# At5g53800 (unknown protein) in Arabidopsis thaliana

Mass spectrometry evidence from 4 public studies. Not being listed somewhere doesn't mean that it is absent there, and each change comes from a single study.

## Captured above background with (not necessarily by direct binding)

- TML-AP-2μ-linker-GFP pull-down vs Col-0 control pull-down, in anti-GFP pull-downs from 5-day-old Arabidopsis thaliana seedlings: 2.1x (n=3)
- ACINUS-TurboID vs TurboID-YFP control, in streptavidin pull-downs from 10-day-old Arabidopsis thaliana seedlings: 150x (n=3)
- SR45-TurboID vs TurboID-YFP control, in streptavidin pull-downs from 10-day-old Arabidopsis thaliana seedlings: 14x (n=3)
- RSB-TurboID pull-down vs YFP-TurboID control, in streptavidin pull-downs from biotin-treated Arabidopsis thaliana seedlings expressing TurboID fusions: 32x (n=3)
- TGH-TurboID pull-down vs YFP-TurboID control, in streptavidin pull-downs from biotin-treated Arabidopsis thaliana seedlings expressing TurboID fusions: 8.9x (n=3)
- TurboID-ROP6 pull-down vs TurboID-YFP alone, both IAA-treated, in streptavidin pull-downs from 7-day-old Arabidopsis thaliana seedlings expressing TurboID-Venus-ROP6 vs streptavidin pull-downs from 7-day-old Arabidopsis thaliana seedlings expressing TurboID-YFP: quantified only in ROP6 IAA (n=3)